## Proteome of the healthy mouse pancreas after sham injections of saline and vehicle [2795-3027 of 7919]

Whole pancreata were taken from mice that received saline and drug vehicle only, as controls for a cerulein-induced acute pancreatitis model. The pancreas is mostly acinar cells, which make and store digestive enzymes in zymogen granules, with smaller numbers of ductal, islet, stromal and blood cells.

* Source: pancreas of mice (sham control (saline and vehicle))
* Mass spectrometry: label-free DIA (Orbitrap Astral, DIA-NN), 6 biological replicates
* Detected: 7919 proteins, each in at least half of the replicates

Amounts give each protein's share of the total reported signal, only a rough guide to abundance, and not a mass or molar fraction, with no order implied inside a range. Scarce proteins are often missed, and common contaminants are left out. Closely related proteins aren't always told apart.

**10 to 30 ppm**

* Aak1
* Abraxas2
* Acp2
* Adipoq
* Ado
* Afdn
* Agr2
* Aip
* Akt1
* Alg3
* Ano10
* Ap1m1
* Arg2
* Arhgap5
* Arpin
* Atg5
* Atp1b1
* Atxn2
* Bag5
* Baz1b
* Bcas2
* Bccip
* Bcl2l13
* Borcs8
* Bud31
* Camk1
* Camsap3
* Cavin3
* Cd34
* Cdc123
* Cdk6
* Cfd
* Cfdp1
* Chlsn
* Chmp1b2
* Cnn1
* Cnot1
* Cog1
* Cog5
* Cog7
* Col5a3
* Commd2
* Cox17
* Cpsf7
* Creg1
* Csnk2a2
* Cstf1
* Ctbp1
* Ctps1
* Ctps2
* Cul4a
* Cul5
* Dctn4
* Dcun1d2
* Ddah2
* Ddx23
* Dmxl1
* Dnajc19
* Dnttip2
* Dock1
* Dusp23
* Ech1
* Edc4
* Edem2
* Eif2ak4
* Elmod2
* Eml3
* Epb42
* Etfrf1
* Exoc3
* F2
* Faah
* Faf1
* Fam234a
* Fam98b
* Fdxr
* Flad1
* Flii
* Flot1
* Fn3k
* Fndc3b
* Fut8
* Gdpd1
* Get4
* Gfm2
* Ghitm
* Gjb1
* Gls
* Gnpda1
* Grb10
* Gspt2
* Gtf2e2
* H2-L
* Hddc2
* Hk1
* Ica1
* Idi1
* Ilvbl
* Inpp5b
* Irf6
* Itpr2
* Kank2
* Kiaa0513
* Kif1b
* Kif3a
* Lamb2
* Lamtor3
* Lamtor4
* Lancl1
* Lats1
* Lemd2
* Lgals9
* Lman2l
* Lpcat3
* Lrg1
* Lsm14a
* Lsm2
* Maip1
* Map2k4
* Mapk9
* Mrpl46
* Mrrf
* Mtco1
* Mtfr1l
* Mtpap
* Mtrex
* Nae1
* Ncbp2
* Nde1
* Nfyc
* Nt5c2
* Nt5c3b
* Nudt8
* Nvl
* Ormdl1
* Oxa1l
* Oxr1
* Papola
* Pcna
* Pdcl3
* Pde12
* Pfkfb2
* Pfkm
* Pigr
* Pigs
* Plpp3
* Pnn
* Pno1
* Polr2b
* Ppih
* Ppp1r12c
* Ppp6c
* Ppp6r3
* Prpf40a
* Prune1
* Psme4
* Ptpn1
* Pwp1
* Qtrt1
* Rab4b
* Rab9a
* Rabif
* Rai14
* Recql
* Rhot2
* Rmdn1
* Rnf20
* Rnmt
* Rnps1
* Rpia
* Rtf1
* S100a10
* Sec24b
* Selenoi
* Selenop
* Septin8
* Serping1
* Skp1
* Skt
* Slc1a5
* Slc25a25
* Smap2
* Smarca5
* Smyd5
* Snrnp40
* Src
* Srrm1
* Steap4
* Stmn1
* Strn4
* Stx16
* Stx4
* Stx6
* Stxbp3
* Supt4h1a/Supt4h1b
* Svip
* Synj2bp
* Sytl4
* Tamm41
* Tbc1d22a
* Tbrg4
* Tcerg1
* Tcirg1
* Thyn1
* Tmem245
* Tmem254
* Tmem87a
* Tmppe
* Tnfaip8
* Tpm2
* Tprkb
* Trim26
* Trnt1
* Tspan13
* Tstd3
* Uba2
* Ubac1
* Ube2o
* Ube2z
* Ube3a
* Ubr4
* Ubxn2b
* Ubxn6
* Unc119b
* Upf2
* Vcpip1
* Washc1
* Wbp2
* Xdh
* Yipf2
* Zfyve19
* Znf830
* Zranb2